# Small extracellular vesicle proteins from human DKs-8 colorectal cancer cells: VAP-A shRNA KD1 versus scrambled control

DKs-8 colorectal cancer cells were depleted of VAP-A, an ER membrane protein that forms membrane contact sites, using shRNA KD1, and compared with cells carrying a scrambled shRNA. Small extracellular vesicles were purified from the culture medium of each line and their proteins quantified by spectral counting.

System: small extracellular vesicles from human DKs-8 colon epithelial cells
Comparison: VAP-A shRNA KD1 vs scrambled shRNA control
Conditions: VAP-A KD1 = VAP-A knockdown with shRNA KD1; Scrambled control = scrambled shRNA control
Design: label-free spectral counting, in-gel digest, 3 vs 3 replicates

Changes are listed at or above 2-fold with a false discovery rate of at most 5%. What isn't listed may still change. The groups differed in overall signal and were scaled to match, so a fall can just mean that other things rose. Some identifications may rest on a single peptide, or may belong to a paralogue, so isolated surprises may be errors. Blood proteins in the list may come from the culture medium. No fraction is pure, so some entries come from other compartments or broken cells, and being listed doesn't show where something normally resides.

Of 1119 proteins compared, 1 was higher and none lower in “VAP-A KD1” than in “Scrambled control”.

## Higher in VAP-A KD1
Gene name	Protein name	Fold	Consistent replicates
TNC	Tenascin	7.5-fold	3/3

Tenascin, an extracellular matrix glycoprotein, stands out as more abundant in vesicles from the knockdown cells. A second, independent VAP-A shRNA produces the same shift, making a single-hairpin off-target effect less likely.